## Homo sapiens WDR75, WD repeat-containing protein 75 (entries 1 to 224 of 672)

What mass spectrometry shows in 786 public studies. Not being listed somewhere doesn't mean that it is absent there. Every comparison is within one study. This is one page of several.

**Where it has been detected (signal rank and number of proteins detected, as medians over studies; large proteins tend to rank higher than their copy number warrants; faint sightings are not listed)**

- KYSE-270 cells  no. 550 of 8300 (1 study)
- SU.86.86 cells  no. 580 of 7900 (1 study)
- CHP-212 cells  no. 290 of 1900 (1 study)
- TIG-3 cells  no. 590 of 6700 (1 study)
- MDA-MB-231-LM2 cells  no. 570 of 5600 (1 study)
- RCC4 cells  no. 620 of 6300 (1 study)
- aortic smooth muscle cells  no. 580 of 5300 (1 study)
- low-grade serous ovarian cancer cells  no. 530 of 3400 (1 study)
- D283 Med cells  no. 910 of 9600 (1 study)
- PSN1 cells  no. 890 of 8900 (1 study)
- OV231 cells  no. 860 of 7200 (1 study)
- HBLAK cells  no. 510 of 2400 (1 study)
- VM-Cub-1 cells  no. 520 of 2400 (1 study)
- SW1710 cells  no. 570 of 2500 (1 study)
- N/TERT-1 keratinocytes  no. 960 of 6900 (1 study)
- 293T cells (Homo sapiens with Severe acute respiratory syndrome coronavirus 2)  no. 1100 of 7600 (1 study)
- A549 cells (Homo sapiens with Human adenovirus C serotype 5)  no. 920 of 5600 (1 study)
- proximal tubular epithelial cells  no. 1000 of 6400 (1 study)
- NCI-H929 cells  no. 1200 of 8500 (1 study)
- SNU-C5 cells (Homo sapiens with Escherichia coli)  no. 1200 of 9100 (1 study)
- A549 cells (Homo sapiens with Simian adenovirus Y25 with Severe acute respiratory syndrome coronavirus 2)  no. 1100 of 6400 (1 study)
- K029A cells  no. 1100 of 6600 (1 study)
- UM-UC-3 cells  no. 860 of 4100 (2 studies, 560 to 1200)
- KM12 cells  no. 1100 of 6700 (1 study)
- SNU-C5 cells  no. 1200 of 8000 (1 study)
- NCI-H1568 cells  no. 1200 of 7200 (1 study)
- PEO1 cells  no. 1100 of 6300 (1 study)
- stem cell-derived cerebral organoids  no. 1100 of 5600 (1 study)
- Flp-In T-REx 293 cells  no. 1300 of 8300 (1 study)
- 1411H cells  no. 660 of 2100 (1 study)
- Huh7 cells (Homo sapiens with Severe acute respiratory syndrome coronavirus 2)  no. 1300 of 7600 (1 study)
- cultured cancer cells  no. 1400 of 8300 (1 study)
- trophectoderm-like cells  no. 1400 of 8600 (1 study)
- HCCLM3 cells  no. 1200 of 5800 (1 study)
- fibroblasts (Homo sapiens with Human betaherpesvirus 5)  no. 1300 of 6900 (1 study)
- U1 cells (Homo sapiens with Human immunodeficiency virus 1)  no. 1300 of 6400 (1 study)
- GP2d cells  no. 1200 of 6200 (1 study)
- SK-N-BE(2) cells (Homo sapiens with Human alphaherpesvirus 3)  no. 1200 of 5600 (1 study)
- iPS cells  no. 930 of 3400 (5 studies, 720 to 2200)
- embryonic stem cells  no. 1400 of 7100 (6 studies, 670 to 2800)
- 293T cells  no. 1200 of 5400 (2 studies, 1000 to 1400)
- COR-L24 cells  no. 1600 of 8500 (1 study)
- LM2 cells  no. 1500 of 7400 (1 study)
- JJN-3 cells  no. 1600 of 8400 (1 study)
- 1321N1 cells  no. 1800 of 11000 (1 study)
- NALM-6 cells  no. 1600 of 8100 (1 study)
- BT-20 cells  no. 1600 of 8100 (1 study)
- T-REx-293 cells  no. 1500 of 7100 (2 studies, 1200 to 1700)
- neuroblastoma cells  no. 1100 of 3800 (1 study)
- induced pluripotent stem cells  no. 1500 of 7500 (16 studies, middle half 1300 to 2000)
- ovarian clear cell carcinoma cells  no. 1400 of 6100 (1 study)
- SeAx cells  no. 1100 of 3500 (1 study)
- HEK293 Flp-In cells  no. 1700 of 8400 (1 study)
- 1BR3-hTERT cells  no. 1600 of 7400 (1 study)
- LS1034 cells  no. 1600 of 7900 (1 study)
- HMy2.C1R cells  no. 1600 of 7700 (1 study)
- HMC3 cells  no. 1700 of 8100 (2 studies, 1400 to 2000)
- tumor pericytes  no. 1400 of 5600 (1 study)
- MIA PaCa-2 cells  no. 1500 of 6100 (9 studies, middle half 1000 to 1600)
- OV81.2 cells  no. 1600 of 7200 (1 study)
- RT-112 cells  no. 960 of 2600 (1 study)
- Flp-In 293 cells  no. 1700 of 7700 (1 study)
- HAP1 cells  no. 1600 of 7000 (12 studies, middle half 1300 to 2000)
- HD-MB03 cells  no. 1300 of 4300 (2 studies, 490 to 2100)
- iPSC-derived cardiac cells  no. 1600 of 6800 (1 study)
- peripheral blood leukemia cells  no. 1500 of 5600 (3 studies, 1500 to 1900)
- LUHMES cells  no. 1300 of 4700 (2 studies, 1000 to 1600)
- NCI-H660 cells  no. 1900 of 9500 (1 study)
- Panc 10.05 cells  no. 1500 of 5500 (1 study)
- A375 cells  no. 1500 of 6000 (12 studies, middle half 1400 to 2400)
- giant cell tumor of bone cells  no. 1700 of 7000 (1 study)
- Patu-T cells  no. 1000 of 2800 (1 study)
- K562 cells  no. 1600 of 6100 (21 studies, middle half 1400 to 1800)
- ES-2 cells  no. 1400 of 4800 (1 study)
- osteosarcoma cells  no. 1700 of 7100 (1 study)
- RD cells  no. 1800 of 7700 (2 studies, 1700 to 1900)
- LNCaP AI cells  no. 1700 of 6700 (1 study)
- TT cells  no. 1800 of 8100 (1 study)
- H460 cells  no. 1700 of 6500 (1 study)
- OE33 cells  no. 1500 of 5500 (1 study)
- U937 cells  no. 1500 of 5400 (6 studies, 1300 to 2200)
- LNCaP cells  no. 1600 of 6100 (6 studies, 890 to 4200)
- SW620 cells  no. 1700 of 6500 (5 studies, 950 to 2600)
- A549 cells (Homo sapiens with Influenza A virus)  no. 1800 of 7100 (4 studies, 1300 to 4000)
- MDA-MB-435 cells  no. 940 of 2000 (1 study)
- Huh7 cells (Homo sapiens with MERS coronavirus)  no. 1700 of 6900 (1 study)
- urothelial cells (Homo sapiens with BK polyomavirus)  no. 1800 of 7500 (1 study)
- T2 cells  no. 1400 of 4700 (1 study)
- imBMEP-A cells  no. 1200 of 3500 (1 study)
- HCT116 cells  no. 1500 of 5400 (32 studies, middle half 1300 to 2100)
- T-ALL cells  no. 1800 of 7500 (1 study)
- A1847 cells  no. 1400 of 4400 (1 study)
- HEK293T cells (Homo sapiens with Severe acute respiratory syndrome coronavirus 2)  no. 1600 of 5200 (1 study)
- OCI-Ly1 cells  no. 1900 of 7900 (1 study)
- A375R cells  no. 1600 of 5600 (1 study)
- JeKo-1 cells  no. 1600 of 5500 (1 study)
- MEL202 R625G-DEG cells  no. 2000 of 7900 (1 study)
- urothelial cells  no. 1900 of 7500 (1 study)
- urothelial tumoroids  no. 1400 of 3800 (1 study)
- HEK293 cells  no. 1800 of 6800 (36 studies, middle half 1500 to 2200)
- Jurkat cells  no. 1800 of 6300 (14 studies, middle half 1600 to 2400)
- Calu-3 cells (Homo sapiens with Severe acute respiratory syndrome coronavirus 2)  no. 1900 of 7400 (3 studies, 1400 to 3200)
- LP-1 cells  no. 2000 of 8100 (1 study)
- HepG2 cells  no. 1800 of 6700 (17 studies, middle half 1600 to 2200)
- A549 cells (Homo sapiens with Influenza B virus)  no. 1600 of 5300 (1 study)
- RKO cells  no. 1700 of 5900 (7 studies, 1100 to 2200)
- PLB-985 cells  no. 1700 of 5900 (1 study)
- peripheral blood AML blasts  no. 1700 of 5500 (1 study)
- HFFF-TERT fibroblasts (Homo sapiens with human cytomegalovirus)  no. 1700 of 5800 (1 study)
- SIG-M5 cells  no. 1700 of 5800 (1 study)
- NCI-H23 cells  no. 1700 of 5400 (2 studies, 1400 to 2000)
- kidney tubular epithelial cells  no. 2200 of 9200 (1 study)
- colon organoids  no. 2000 of 7500 (1 study)
- LS180 cells  no. 2400 of 11000 (1 study)
- MEG-01 cells  no. 2000 of 7300 (2 studies, 1800 to 2100)
- cultured breast cell line  no. 1900 of 6900 (1 study)
- SW1463 cells  no. 2100 of 8600 (1 study)
- RH36 cells  no. 1500 of 4300 (1 study)
- SF188 cells  no. 1200 of 2800 (1 study)
- Kasumi-1 cells  no. 1700 of 5200 (2 studies, 1200 to 2100)
- SK-N-BE(2)-C cells  no. 1600 of 4700 (1 study)
- H441 cells  no. 2000 of 7600 (3 studies, 930 to 3500)
- acute myeloid leukemia cells  no. 1500 of 4300 (1 study)
- Huh7 cells (Homo sapiens with SARS coronavirus)  no. 1900 of 6500 (1 study)
- pluripotent stem cells  no. 1700 of 5600 (1 study)
- renal proximal tubular epithelial cells  no. 2000 of 7500 (1 study)
- prostate cancer cells  no. 2100 of 8400 (2 studies, 1100 to 3200)
- mesangial cells  no. 1900 of 6800 (1 study)
- Huh7 cells  no. 2000 of 7400 (9 studies, middle half 1800 to 2300)
- MelJuSo cells  no. 1700 of 5000 (2 studies, 1600 to 1700)
- BE(2)-C cells  no. 1700 of 5400 (2 studies, 1100 to 2400)
- TEX cells  no. 1900 of 6800 (1 study)
- SUM159PT cells  no. 1800 of 5600 (5 studies, 720 to 2700)
- A2780 cells  no. 2000 of 7300 (3 studies, 1400 to 2200)
- lentoid bodies  no. 2200 of 8700 (1 study)
- A431 cells  no. 2100 of 8000 (2 studies, 1100 to 3100)
- HL-60 cells  no. 1800 of 5500 (4 studies, 1500 to 1900)
- MCF10A cells  no. 2000 of 6800 (6 studies, 520 to 2900)
- AGS cells  no. 1700 of 5300 (3 studies, 1600 to 3000)
- THP-1 macrophages (Homo sapiens with Vaccinia virus)  no. 2000 of 7200 (1 study)
- fibroblasts  no. 2000 of 7300 (3 studies, 1700 to 2200)
- OVCAR-3 cells  no. 2200 of 8700 (2 studies, 1200 to 3300)
- HT-1080 cells  no. 1700 of 5000 (5 studies, 1300 to 3100)
- CD4+ T cells  no. 2100 of 7700 (2 studies, 1100 to 3100)
- NIH:OVCAR-3 cells  no. 1700 of 4900 (1 study)
- HUVEC-CS cells  no. 1900 of 5900 (1 study)
- renal proximal tubular epithelial cells (Homo sapiens with BK polyomavirus)  no. 2100 of 7500 (1 study)
- fibroblasts (Homo sapiens with human cytomegalovirus)  no. 2000 of 6600 (1 study)
- SEM cells  no. 2200 of 8100 (1 study)
- N/TERT keratinocytes  no. 1700 of 4700 (1 study)
- 143B cells  no. 1600 of 4500 (1 study)
- OMM2.3 cells  no. 1400 of 3300 (1 study)
- HEK293T cells  no. 1800 of 5600 (34 studies, middle half 1400 to 2500)
- HEL92.1.7 cells  no. 1900 of 5800 (1 study)
- liver spheroids  no. 1900 of 5900 (1 study)
- U2OS cells  no. 1700 of 5000 (17 studies, middle half 1200 to 2300)
- KG-1 cells  no. 1900 of 6000 (1 study)
- CuFi-5 cells  no. 1500 of 3700 (1 study)
- SK-MEL-28 cells  no. 2600 of 11000 (1 study)
- Ewing sarcoma xenograft tumors (Homo sapiens with Mus musculus)  no. 1900 of 5600 (1 study)
- SK-BR-3 cells  no. 1900 of 5700 (2 studies, 590 to 3200)
- SW480 and SW620 cells  no. 1500 of 3700 (1 study)
- SK-HEP-1 cells  no. 1500 of 3600 (1 study)
- embryoid bodies  no. 2100 of 7200 (1 study)
- glioma stem cells  no. 2100 of 7000 (3 studies, 1900 to 2400)
- dermal microvascular endothelial cells  no. 2100 of 6700 (2 studies, 1300 to 2800)
- Hs 578T cells  no. 1900 of 5600 (2 studies, 1700 to 2100)
- WPMY-1 cells  no. 1400 of 3100 (1 study)
- IGROV1 cells  no. 1800 of 5200 (1 study)
- Calu-3 cells  no. 2200 of 7400 (2 studies, 1100 to 3300)
- cervical squamous cell carcinoma cells  no. 2000 of 6300 (1 study)
- RC-K8 cells  no. 2300 of 7800 (1 study)
- SD-1 cells  no. 1900 of 5700 (1 study)
- colon goblet cells  no. 2100 of 6800 (1 study)
- MDA-MB-468 cells  no. 1900 of 5600 (5 studies, 670 to 2200)
- HaCaT cells  no. 2400 of 8400 (3 studies, 2100 to 3200)
- KCNR cells  no. 2400 of 8700 (1 study)
- NT2 cells  no. 2000 of 6100 (2 studies, 1200 to 2800)
- ACHN cells  no. 1500 of 3400 (1 study)
- SH-SY5Y cells  no. 2300 of 7500 (11 studies, middle half 1700 to 3100)
- HaCaT cells (Homo sapiens with Human alphaherpesvirus 1)  no. 2100 of 6600 (1 study)
- A549-ACE2 cells  no. 2000 of 5700 (3 studies, 1800 to 2200)
- CHME3 cells  no. 1600 of 3800 (1 study)
- BLM cells  no. 2300 of 7700 (1 study)
- LM3 cells  no. 1900 of 5300 (1 study)
- gastric cancer cell lines  no. 2300 of 7500 (1 study)
- A549-ACE2 cells (Homo sapiens with Severe acute respiratory syndrome-related coronavirus)  no. 2000 of 5700 (1 study)
- colorectal cancer organoids  no. 2100 of 6300 (2 studies, 1800 to 2400)
- MOLM-13 cells  no. 2000 of 5800 (3 studies, 2000 to 2300)
- OPM-2 cells  no. 2400 of 8100 (1 study)
- MCF7 cells  no. 2100 of 6400 (19 studies, middle half 1700 to 2700)
- QBI-293 cells  no. 2200 of 7000 (1 study)
- MDA-MB-231 cells  no. 2000 of 5300 (24 studies, middle half 1300 to 2600)
- A549-ACE2 cells (Homo sapiens with Severe acute respiratory syndrome coronavirus 2)  no. 2000 of 5700 (3 studies, 1900 to 2100)
- fibroblasts (Homo sapiens with Murine respirovirus)  no. 2300 of 7300 (1 study)
- LN-229 cells  no. 1400 of 2900 (1 study)
- A549 cells  no. 2100 of 6300 (24 studies, middle half 1700 to 2500)
- A-498 cells  no. 2000 of 5300 (2 studies, 1700 to 2300)
- MFM223 and MDA-MB-231 cells  no. 2200 of 6900 (1 study)
- umbilical vein endothelial cells  no. 2000 of 5400 (3 studies, 1800 to 3700)
- MAST109 cells  no. 2500 of 8700 (1 study)
- pancreatic islets  no. 2300 of 6900 (1 study)
- Ramos cells  no. 1800 of 4200 (3 studies, 1400 to 2400)
- HFFF-TERT fibroblasts (Homo sapiens with Vaccinia virus)  no. 2300 of 6900 (2 studies, 1600 to 2900)
- BT12 cells  no. 1300 of 2400 (1 study)
- 451Lu cells  no. 1700 of 4000 (1 study)
- WM239A cells  no. 2300 of 7200 (1 study)
- naive pluripotent stem cells  no. 1800 of 4300 (1 study)
- SKM-1 cells  no. 2100 of 6000 (1 study)
- MM6 cells  no. 2100 of 5900 (1 study)
- Panc-1 cells  no. 2300 of 6600 (5 studies, 1200 to 3100)
- HFFF-TERT fibroblasts  no. 2300 of 6900 (2 studies, 1500 to 3200)
- CD8+ CAR-T cells  no. 2200 of 6400 (1 study)
- Merkel cell carcinoma xenograft tumor (Homo sapiens with Mus musculus)  no. 2900 of 11000 (1 study)
- HPNE cells  no. 2000 of 4900 (1 study)
- KGN cells  no. 1700 of 3500 (1 study)
- SW1990 cells  no. 2400 of 7000 (1 study)
- ARPE-19 cells  no. 2600 of 8300 (1 study)
- MOLT-16 cells  no. 1600 of 3400 (1 study)
- prostate tumor orthograft (Homo sapiens with Mus musculus)  no. 1500 of 3000 (1 study)
- SCaBER cells  no. 2100 of 5400 (1 study)
- ME-1 cells  no. 2200 of 5800 (1 study)
- bone marrow plasma cells  no. 2200 of 5900 (1 study)
- EGI-1 cells  no. 2200 of 5800 (1 study)